# Human herpesvirus 1 TK – Thymidine kinase

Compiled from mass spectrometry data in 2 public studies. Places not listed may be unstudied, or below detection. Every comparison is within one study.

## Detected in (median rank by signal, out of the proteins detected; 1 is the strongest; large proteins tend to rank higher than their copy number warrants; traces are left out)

- monocyte-derived mature dendritic cells (Homo sapiens with Human alphaherpesvirus 1) | no. 150 of 3900 (1 study)
- mature monocyte-derived dendritic cells (Homo sapiens with human herpesvirus 1) | no. 160 of 3800 (1 study)
- monocyte-derived mature dendritic cells (Homo sapiens with Human alphaherpesvirus 2) | no. 480 of 3900 (1 study)
- mature monocyte-derived dendritic cells (Homo sapiens with human herpesvirus 2) | no. 510 of 3800 (1 study)
- iPSC-derived neurons (Homo sapiens with Human alphaherpesvirus 1) | no. 1100 of 8400 (1 study)

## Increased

- HSV-1 (MOI 0.1, 5 days) vs mock infection [human iPSC-derived (KOLF2.1J) neurons differentiated for 21 days]: 36-fold (n=3)
- HSV-1 (MOI 1, 5 days) vs mock infection [human iPSC-derived (KOLF2.1J) neurons differentiated for 21 days]: 35-fold (n=3)
- HSV-1 (MOI 5, 5 days) vs mock infection [human iPSC-derived (KOLF2.1J) neurons differentiated for 21 days]: 34-fold (n=3)
- HSV-1 infection (8 h) vs mock infection [monocyte-derived mature dendritic cells generated in culture from human blood]: quantified only in HSV-1 8 h (n=3)
- HSV-2 infection (16 h) vs mock infection [monocyte-derived mature dendritic cells generated in culture from human blood]: quantified only in HSV-2 16 h (n=3)